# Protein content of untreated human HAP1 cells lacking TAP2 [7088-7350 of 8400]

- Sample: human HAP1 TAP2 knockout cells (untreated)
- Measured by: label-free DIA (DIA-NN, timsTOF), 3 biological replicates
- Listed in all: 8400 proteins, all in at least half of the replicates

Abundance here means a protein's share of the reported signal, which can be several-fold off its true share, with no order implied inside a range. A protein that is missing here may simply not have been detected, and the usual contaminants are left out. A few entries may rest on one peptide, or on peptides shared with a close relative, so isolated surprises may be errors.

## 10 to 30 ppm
{"Symbol": "ABHD5", "Protein name": "1-acylglycerol-3-phosphate O-acyltransferase ABHD5"}
{"Symbol": "ABITRAM", "Protein name": "Protein Abitram"}
{"Symbol": "ABRAXAS1", "Protein name": "BRCA1-A complex subunit Abraxas 1"}
{"Symbol": "ACVR1B", "Protein name": "Activin receptor type-1B"}
{"Symbol": "ACYP2", "Protein name": "Acylphosphatase-2"}
{"Symbol": "AHDC1", "Protein name": "Transcription factor Gibbin"}
{"Symbol": "ALKBH8", "Protein name": "tRNA (carboxymethyluridine(34)-5-O)-methyltransferase ALKBH8"}
{"Symbol": "ANKRD49", "Protein name": "Ankyrin repeat domain-containing protein 49"}
{"Symbol": "AP5Z1", "Protein name": "AP-5 complex subunit zeta-1"}
{"Symbol": "APBB2", "Protein name": "Amyloid beta precursor protein binding family B member 2"}
{"Symbol": "AREL1", "Protein name": "Apoptosis-resistant E3 ubiquitin protein ligase 1"}
{"Symbol": "ARHGAP12", "Protein name": "Rho GTPase-activating protein 12"}
{"Symbol": "ARSA", "Protein name": "Arylsulfatase A"}
{"Symbol": "ASB14", "Protein name": "Ankyrin repeat and SOCS box protein 14"}
{"Symbol": "ATF6", "Protein name": "Cyclic AMP-dependent transcription factor ATF-6 alpha"}
{"Symbol": "ATF6B", "Protein name": "Cyclic AMP-dependent transcription factor ATF-6 beta"}
{"Symbol": "ATF7", "Protein name": "Cyclic AMP-dependent transcription factor ATF-7"}
{"Symbol": "ATG12", "Protein name": "Ubiquitin-like protein ATG12"}
{"Symbol": "ATP9B", "Protein name": "Probable phospholipid-transporting ATPase IIB"}
{"Symbol": "ATXN1L", "Protein name": "Ataxin-1-like"}
{"Symbol": "B4GALT5", "Protein name": "Beta-1,4-galactosyltransferase 5"}
{"Symbol": "BAHD1", "Protein name": "Bromo adjacent homology domain-containing 1 protein"}
{"Symbol": "BBLN", "Protein name": "Bublin coiled-coil protein"}
{"Symbol": "BCL11A", "Protein name": "BCL11 transcription factor A"}
{"Symbol": "BCL2L2", "Protein name": "Bcl-2-like protein 2"}
{"Symbol": "BLTP2", "Protein name": "Bridge-like lipid transfer protein family member 2"}
{"Symbol": "BOLA3", "Protein name": "BolA-like protein 3"}
{"Symbol": "BRCA2", "Protein name": "Breast cancer type 2 susceptibility protein"}
{"Symbol": "C2orf69", "Protein name": "Mitochondrial protein C2orf69"}
{"Symbol": "CA8", "Protein name": "Carbonic anhydrase-related protein"}
{"Symbol": "CACHD1", "Protein name": "VWFA and cache domain-containing protein 1"}
{"Symbol": "CACUL1", "Protein name": "CDK2-associated and cullin domain-containing protein 1"}
{"Symbol": "CALCOCO1", "Protein name": "Calcium-binding and coiled-coil domain-containing protein 1"}
{"Symbol": "CAMKMT", "Protein name": "Calmodulin-lysine N-methyltransferase"}
{"Symbol": "CASTOR1", "Protein name": "Cytosolic arginine sensor for mTORC1 subunit 1"}
{"Symbol": "CCDC18", "Protein name": "Coiled-coil domain-containing protein 18"}
{"Symbol": "CDK10", "Protein name": "Cyclin-dependent kinase 10"}
{"Symbol": "CEBPB", "Protein name": "CCAAT/enhancer-binding protein beta"}
{"Symbol": "CENPN", "Protein name": "Centromere protein N"}
{"Symbol": "CEP120", "Protein name": "Centrosomal protein of 120 kDa"}
{"Symbol": "CEP128", "Protein name": "Centrosomal protein of 128 kDa"}
{"Symbol": "CEP20", "Protein name": "Centrosomal protein 20"}
{"Symbol": "CERS4", "Protein name": "Ceramide synthase 4"}
{"Symbol": "CETN3", "Protein name": "Centrin-3"}
{"Symbol": "CFAP410", "Protein name": "Cilia- and flagella-associated protein 410"}
{"Symbol": "CHKB", "Protein name": "Choline/ethanolamine kinase"}
{"Symbol": "CLCN5", "Protein name": "H(+)/Cl(-) exchange transporter 5"}
{"Symbol": "CLEC16A", "Protein name": "Protein CLEC16A"}
{"Symbol": "CLEC2B", "Protein name": "C-type lectin domain family 2 member B"}
{"Symbol": "CNTLN", "Protein name": "Centlein"}
{"Symbol": "CPAP", "Protein name": "Centrosomal P4.1-associated protein"}
{"Symbol": "CSPP1", "Protein name": "Centrosome and spindle pole-associated protein 1"}
{"Symbol": "CXCL16", "Protein name": "C-X-C motif chemokine 16"}
{"Symbol": "CYB561", "Protein name": "Transmembrane ascorbate-dependent reductase CYB561"}
{"Symbol": "CYB561D2", "Protein name": "Transmembrane reductase CYB561D2"}
{"Symbol": "CYLD", "Protein name": "Ubiquitin carboxyl-terminal hydrolase CYLD"}
{"Symbol": "DAPK1", "Protein name": "Death-associated protein kinase 1"}
{"Symbol": "DBF4", "Protein name": "Protein DBF4 homolog A"}
{"Symbol": "DCAF12", "Protein name": "DDB1- and CUL4-associated factor 12"}
{"Symbol": "DCLK2", "Protein name": "Serine/threonine-protein kinase DCLK2"}
{"Symbol": "DEPDC1", "Protein name": "DEP domain-containing protein 1A"}
{"Symbol": "DESI2", "Protein name": "Deubiquitinase DESI2"}
{"Symbol": "DGAT1", "Protein name": "Diacylglycerol O-acyltransferase 1"}
{"Symbol": "DMAC2L", "Protein name": "ATP synthase subunit s, mitochondrial"}
{"Symbol": "DOT1L", "Protein name": "Histone-lysine N-methyltransferase, H3 lysine-79 specific"}
{"Symbol": "E2F5", "Protein name": "Transcription factor E2F5"}
{"Symbol": "E2F6", "Protein name": "Transcription factor E2F6"}
{"Symbol": "EEF1AKMT1", "Protein name": "EEF1A lysine methyltransferase 1"}
{"Symbol": "EFNA5", "Protein name": "Ephrin-A5"}
{"Symbol": "EIF4EBP2", "Protein name": "Eukaryotic translation initiation factor 4E-binding protein 2"}
{"Symbol": "ELFN1", "Protein name": "Protein ELFN1"}
{"Symbol": "EVI5L", "Protein name": "EVI5-like protein"}
{"Symbol": "FAM185A", "Protein name": "Protein FAM185A"}
{"Symbol": "FAM204A", "Protein name": "Protein FAM204A"}
{"Symbol": "FAM219A", "Protein name": "Protein FAM219A"}
{"Symbol": "G2E3", "Protein name": "G2/M phase-specific E3 ubiquitin-protein ligase"}
{"Symbol": "GALNT4", "Protein name": "Polypeptide N-acetylgalactosaminyltransferase 4"}
{"Symbol": "GAS2L3", "Protein name": "GAS2-like protein 3"}
{"Symbol": "GLCCI1", "Protein name": "Glucocorticoid-induced transcript 1 protein"}
{"Symbol": "GON4L", "Protein name": "GON-4-like protein"}
{"Symbol": "GON7", "Protein name": "EKC/KEOPS complex subunit GON7"}
{"Symbol": "GPATCH2", "Protein name": "G patch domain-containing protein 2"}
{"Symbol": "GPM6B", "Protein name": "Neuronal membrane glycoprotein M6-b"}
{"Symbol": "GPN2", "Protein name": "GPN-loop GTPase 2"}
{"Symbol": "HCFC2", "Protein name": "Host cell factor 2"}
{"Symbol": "HIVEP1", "Protein name": "Zinc finger protein 40"}
{"Symbol": "HLA-E", "Protein name": "HLA class I histocompatibility antigen, alpha chain E"}
{"Symbol": "HOXA7", "Protein name": "Homeobox protein Hox-A7"}
{"Symbol": "HPGD", "Protein name": "15-hydroxyprostaglandin dehydrogenase [NAD(+)]"}
{"Symbol": "HPS4", "Protein name": "BLOC-3 complex member HPS4"}
{"Symbol": "HVCN1", "Protein name": "Voltage-gated hydrogen channel 1"}
{"Symbol": "ID3", "Protein name": "DNA-binding protein inhibitor ID-3"}
{"Symbol": "IFT46", "Protein name": "Intraflagellar transport protein 46 homolog"}
{"Symbol": "IFT80", "Protein name": "Intraflagellar transport protein 80 homolog"}
{"Symbol": "ILRUN", "Protein name": "Protein ILRUN"}
{"Symbol": "IRAK4", "Protein name": "Interleukin-1 receptor-associated kinase 4"}
{"Symbol": "ITGB1BP1", "Protein name": "Integrin beta-1-binding protein 1"}
{"Symbol": "ITPKC", "Protein name": "Inositol-trisphosphate 3-kinase C"}
{"Symbol": "ITPRIP", "Protein name": "Inositol 1,4,5-trisphosphate receptor-interacting protein"}
{"Symbol": "KCTD10", "Protein name": "BTB/POZ domain-containing adapter for CUL3-mediated RhoA degradation protein 3"}
{"Symbol": "KCTD12", "Protein name": "BTB/POZ domain-containing protein KCTD12"}
{"Symbol": "KIAA1191", "Protein name": "Putative monooxygenase p33MONOX"}
{"Symbol": "KIF5A", "Protein name": "Kinesin heavy chain isoform 5A"}
{"Symbol": "KIZ", "Protein name": "Centrosomal protein kizuna"}
{"Symbol": "KLHL17", "Protein name": "Kelch-like protein 17"}
{"Symbol": "KMT5A", "Protein name": "N-lysine methyltransferase KMT5A"}
{"Symbol": "KMT5B", "Protein name": "Histone-lysine N-methyltransferase KMT5B"}
{"Symbol": "LARP1B", "Protein name": "La-related protein 1B"}
{"Symbol": "LIPT2", "Protein name": "Octanoyl-[acyl-carrier-protein]:protein N-octanoyltransferase LIPT2, mitochondrial"}
{"Symbol": "LMTK2", "Protein name": "Serine/threonine-protein kinase LMTK2"}
{"Symbol": "LRFN1", "Protein name": "Leucine-rich repeat and fibronectin type III domain-containing protein 1"}
{"Symbol": "LRP10", "Protein name": "Low-density lipoprotein receptor-related protein 10"}
{"Symbol": "LRR1", "Protein name": "Leucine-rich repeat protein 1"}
{"Symbol": "LRRN1", "Protein name": "Leucine-rich repeat neuronal protein 1"}
{"Symbol": "LTBP4", "Protein name": "Latent-transforming growth factor beta-binding protein 4"}
{"Symbol": "MADD", "Protein name": "MAP kinase-activating death domain protein"}
{"Symbol": "MAGI1", "Protein name": "Membrane-associated guanylate kinase, WW and PDZ domain-containing protein 1"}
{"Symbol": "MAGI3", "Protein name": "Membrane-associated guanylate kinase, WW and PDZ domain-containing protein 3"}
{"Symbol": "MARCHF7", "Protein name": "E3 ubiquitin-protein ligase MARCHF7"}
{"Symbol": "MCM8", "Protein name": "DNA helicase MCM8"}
{"Symbol": "MCRIP2", "Protein name": "MAPK regulated corepressor interacting protein 2"}
{"Symbol": "MELTF", "Protein name": "Melanotransferrin"}
{"Symbol": "MFSD14A", "Protein name": "Hippocampus abundant transcript 1 protein"}
{"Symbol": "MGST2", "Protein name": "Microsomal glutathione S-transferase 2"}
{"Symbol": "MLLT11", "Protein name": "Protein AF1q"}
{"Symbol": "MPHOSPH9", "Protein name": "M-phase phosphoprotein 9"}
{"Symbol": "MRM2", "Protein name": "rRNA methyltransferase 2, mitochondrial"}
{"Symbol": "MRPL42", "Protein name": "Large ribosomal subunit protein mL42"}
{"Symbol": "MT1X", "Protein name": "Metallothionein-1X"}
{"Symbol": "MTERF1", "Protein name": "Transcription termination factor 1, mitochondrial"}
{"Symbol": "MTERF4", "Protein name": "Transcription termination factor 4, mitochondrial"}
{"Symbol": "MTIF3", "Protein name": "Translation initiation factor IF-3, mitochondrial"}
{"Symbol": "MUS81", "Protein name": "Structure-specific endonuclease subunit MUS81"}
{"Symbol": "MXRA7", "Protein name": "Matrix-remodeling-associated protein 7"}
{"Symbol": "MYORG", "Protein name": "Myogenesis-regulating glycosidase"}
{"Symbol": "NCOA1", "Protein name": "Nuclear receptor coactivator 1"}
{"Symbol": "NDUFB7", "Protein name": "NADH dehydrogenase [ubiquinone] 1 beta subcomplex subunit 7"}
{"Symbol": "NEBL", "Protein name": "Nebulette"}
{"Symbol": "NEIL1", "Protein name": "Endonuclease 8-like 1"}
{"Symbol": "NIBAN1", "Protein name": "Protein Niban 1"}
{"Symbol": "NIN", "Protein name": "Ninein"}
{"Symbol": "NKX2-1", "Protein name": "Homeobox protein Nkx-2.1"}
{"Symbol": "NMNAT3", "Protein name": "Nicotinamide/nicotinic acid mononucleotide adenylyltransferase 3"}
{"Symbol": "NOL3", "Protein name": "Nucleolar protein 3"}
{"Symbol": "NSUN7", "Protein name": "Putative methyltransferase NSUN7"}
{"Symbol": "NUDT22", "Protein name": "Uridine diphosphate glucose pyrophosphatase NUDT22"}
{"Symbol": "OMA1", "Protein name": "Metalloendopeptidase OMA1, mitochondrial"}
{"Symbol": "OSBP2", "Protein name": "Oxysterol-binding protein 2"}
{"Symbol": "OSTM1", "Protein name": "Osteopetrosis-associated transmembrane protein 1"}
{"Symbol": "PCDH1", "Protein name": "Protocadherin-1"}
{"Symbol": "PCDH18", "Protein name": "Protocadherin-18"}
{"Symbol": "PET100", "Protein name": "Protein PET100 homolog, mitochondrial"}
{"Symbol": "PEX13", "Protein name": "Peroxisomal membrane protein PEX13"}
{"Symbol": "PFKFB2", "Protein name": "6-phosphofructo-2-kinase/fructose-2,6-bisphosphatase 2"}
{"Symbol": "PGAP1", "Protein name": "GPI inositol-deacylase"}
{"Symbol": "PHF21A", "Protein name": "PHD finger protein 21A"}
{"Symbol": "PHLDB3", "Protein name": "Pleckstrin homology-like domain family B member 3"}
{"Symbol": "PIGX", "Protein name": "GPI alpha-1,4-mannosyltransferase I, stabilizing subunit"}
{"Symbol": "PLXND1", "Protein name": "Plexin-D1"}
{"Symbol": "PNKD", "Protein name": "Probable thioesterase PNKD"}
{"Symbol": "POC1B", "Protein name": "POC1 centriolar protein homolog B"}
{"Symbol": "POLI", "Protein name": "DNA polymerase iota"}
{"Symbol": "POLR1H", "Protein name": "DNA-directed RNA polymerase I subunit RPA12"}
{"Symbol": "PPP1R35", "Protein name": "Protein phosphatase 1 regulatory subunit 35"}
{"Symbol": "PPP2R3A", "Protein name": "Serine/threonine-protein phosphatase 2A regulatory subunit B'' subunit alpha"}
{"Symbol": "PRKAB2", "Protein name": "5'-AMP-activated protein kinase subunit beta-2"}
{"Symbol": "PTRH1", "Protein name": "Peptidyl-tRNA hydrolase"}
{"Symbol": "PUS7L", "Protein name": "Pseudouridylate synthase PUS7L"}
{"Symbol": "RAB11FIP2", "Protein name": "Rab11 family-interacting protein 2"}
{"Symbol": "RAB22A", "Protein name": "Ras-related protein Rab-22A"}
{"Symbol": "RAB33A", "Protein name": "Ras-related protein Rab-33A"}
{"Symbol": "RAB3IP", "Protein name": "Rab-3A-interacting protein"}
{"Symbol": "RAB40C", "Protein name": "Ras-related protein Rab-40C"}
{"Symbol": "RAP1GAP", "Protein name": "Rap1 GTPase-activating protein 1"}
{"Symbol": "RASA2", "Protein name": "Ras GTPase-activating protein 2"}
{"Symbol": "RASSF2", "Protein name": "Ras association domain-containing protein 2"}
{"Symbol": "REEP3", "Protein name": "Receptor expression-enhancing protein 3"}
{"Symbol": "RIC8B", "Protein name": "Chaperone Ric-8B"}
{"Symbol": "RIMKLB", "Protein name": "Beta-citrylglutamate synthase B"}
{"Symbol": "RNASEL", "Protein name": "2-5A-dependent ribonuclease"}
{"Symbol": "RNF168", "Protein name": "E3 ubiquitin-protein ligase RNF168"}
{"Symbol": "RNF216", "Protein name": "E3 ubiquitin-protein ligase RNF216"}
{"Symbol": "RPP14", "Protein name": "Ribonuclease P protein subunit p14"}
{"Symbol": "S100A14", "Protein name": "Protein S100-A14"}
{"Symbol": "SAMD4A", "Protein name": "Protein Smaug homolog 1"}
{"Symbol": "SDC4", "Protein name": "Syndecan-4"}
{"Symbol": "SESN1", "Protein name": "Sestrin-1"}
{"Symbol": "SGSM3", "Protein name": "Small G protein signaling modulator 3"}
{"Symbol": "SIRT7", "Protein name": "NAD-dependent protein deacetylase sirtuin-7"}
{"Symbol": "SIX4", "Protein name": "Homeobox protein SIX4"}
{"Symbol": "SIX5", "Protein name": "Homeobox protein SIX5"}
{"Symbol": "SLC23A2", "Protein name": "Solute carrier family 23 member 2"}
{"Symbol": "SLC25A28", "Protein name": "Mitoferrin-2"}
{"Symbol": "SLC25A52/SLC25A51", "Protein name": "Mitochondrial nicotinamide adenine dinucleotide transporter SLC25A52"}
{"Symbol": "SLC29A2", "Protein name": "Equilibrative nucleoside transporter 2"}
{"Symbol": "SLC35B4", "Protein name": "Nucleotide sugar transporter SLC35B4"}
{"Symbol": "SLC39A1", "Protein name": "Zinc transporter ZIP1"}
{"Symbol": "SLC39A8", "Protein name": "Metal cation symporter ZIP8"}
{"Symbol": "SLC5A3", "Protein name": "Sodium/myo-inositol cotransporter"}
{"Symbol": "SLC67A1", "Protein name": "Solute carrier family 67 member A1"}
{"Symbol": "SLC9A7", "Protein name": "Sodium/hydrogen exchanger 7"}
{"Symbol": "SLX4", "Protein name": "Structure-specific endonuclease subunit SLX4"}
{"Symbol": "SMURF2", "Protein name": "E3 ubiquitin-protein ligase SMURF2"}
{"Symbol": "SNAPC3", "Protein name": "snRNA-activating protein complex subunit 3"}
{"Symbol": "SNX13", "Protein name": "Sorting nexin-13"}
{"Symbol": "SNX24", "Protein name": "Sorting nexin-24"}
{"Symbol": "SPAG1", "Protein name": "Sperm-associated antigen 1"}
{"Symbol": "SPINT2", "Protein name": "Kunitz-type protease inhibitor 2"}
{"Symbol": "ST3GAL4", "Protein name": "CMP-N-acetylneuraminate-beta-galactosamide-alpha-2,3-sialyltransferase 4"}
{"Symbol": "STK33", "Protein name": "Serine/threonine-protein kinase 33"}
{"Symbol": "STOML1", "Protein name": "Stomatin-like protein 1"}
{"Symbol": "SYN3", "Protein name": "Synapsin-3"}
{"Symbol": "TADA1", "Protein name": "Transcriptional adapter 1"}
{"Symbol": "TATDN2", "Protein name": "3'-5' RNA nuclease TATDN2"}
{"Symbol": "TBC1D31", "Protein name": "TBC1 domain family member 31"}
{"Symbol": "TBC1D8B", "Protein name": "TBC1 domain family member 8B"}
{"Symbol": "TCF4", "Protein name": "Transcription factor 4"}
{"Symbol": "TCF7L1", "Protein name": "Transcription factor 7-like 1"}
{"Symbol": "TEAD4", "Protein name": "Transcriptional enhancer factor TEF-3"}
{"Symbol": "TENT2", "Protein name": "Poly(A) RNA polymerase GLD2"}
{"Symbol": "TESC", "Protein name": "Calcineurin B homologous protein 3"}
{"Symbol": "THEMIS2", "Protein name": "Protein THEMIS2"}
{"Symbol": "THTPA", "Protein name": "Thiamine-triphosphatase"}
{"Symbol": "TIFA", "Protein name": "TRAF-interacting protein with FHA domain-containing protein A"}
{"Symbol": "TIGD2", "Protein name": "Tigger transposable element-derived protein 2"}
{"Symbol": "TIMP1", "Protein name": "Metalloproteinase inhibitor 1"}
{"Symbol": "TMEFF1", "Protein name": "Tomoregulin-1"}
{"Symbol": "TMEM126B", "Protein name": "Complex I assembly factor TMEM126B, mitochondrial"}
{"Symbol": "TMEM135", "Protein name": "Transmembrane protein 135"}
{"Symbol": "TMEM222", "Protein name": "Transmembrane protein 222"}
{"Symbol": "TMEM63A", "Protein name": "Mechanosensitive cation channel TMEM63A"}
{"Symbol": "TMUB2", "Protein name": "Transmembrane and ubiquitin-like domain-containing protein 2"}
{"Symbol": "TOMM7", "Protein name": "Mitochondrial import receptor subunit TOM7 homolog"}
{"Symbol": "TPD52L1", "Protein name": "Tumor protein D53"}
{"Symbol": "TPST1", "Protein name": "Protein-tyrosine sulfotransferase 1"}
{"Symbol": "TRADD", "Protein name": "Tumor necrosis factor receptor type 1-associated DEATH domain protein"}
{"Symbol": "TRAF3", "Protein name": "TNF receptor-associated factor 3"}
{"Symbol": "TRIM36", "Protein name": "E3 ubiquitin-protein ligase TRIM36"}
{"Symbol": "TRMT44", "Protein name": "Probable tRNA (uracil-O(2)-)-methyltransferase"}
{"Symbol": "TSC1", "Protein name": "Hamartin"}
{"Symbol": "TTC14", "Protein name": "Tetratricopeptide repeat protein 14"}
{"Symbol": "TTC9", "Protein name": "Tetratricopeptide repeat protein 9A"}
{"Symbol": "UBOX5", "Protein name": "RING finger protein 37"}
{"Symbol": "UCK1", "Protein name": "Uridine-cytidine kinase 1"}
{"Symbol": "UQCC3", "Protein name": "Ubiquinol-cytochrome-c reductase complex assembly factor 3"}
{"Symbol": "WASHC2C", "Protein name": "WASH complex subunit 2C"}
{"Symbol": "WDFY2", "Protein name": "WD repeat and FYVE domain-containing protein 2"}
{"Symbol": "XK", "Protein name": "Endoplasmic reticulum membrane adapter protein XK"}
{"Symbol": "ZC3H10", "Protein name": "Zinc finger CCCH domain-containing protein 10"}
{"Symbol": "ZDHHC20", "Protein name": "Palmitoyltransferase ZDHHC20"}
{"Symbol": "ZDHHC21", "Protein name": "Palmitoyltransferase ZDHHC21"}
{"Symbol": "ZDHHC4", "Protein name": "Palmitoyltransferase ZDHHC4"}
{"Symbol": "ZFYVE26", "Protein name": "Zinc finger FYVE domain-containing protein 26"}
{"Symbol": "ZFYVE27", "Protein name": "Protrudin"}
{"Symbol": "ZHX3", "Protein name": "Zinc fingers and homeoboxes protein 3"}
{"Symbol": "ZMYM6", "Protein name": "Zinc finger MYM-type protein 6"}
{"Symbol": "ZNF280D", "Protein name": "Zinc finger protein 280D"}
{"Symbol": "ZNF3", "Protein name": "Zinc finger protein 3"}
{"Symbol": "ZNF646", "Protein name": "Zinc finger protein 646"}
{"Symbol": "ZNF664", "Protein name": "Zinc finger protein 664"}
{"Symbol": "ZNF670", "Protein name": "Zinc finger protein 670"}
{"Symbol": "ZNF710", "Protein name": "Zinc finger protein 710"}
{"Symbol": "ZNF770", "Protein name": "Zinc finger protein 770"}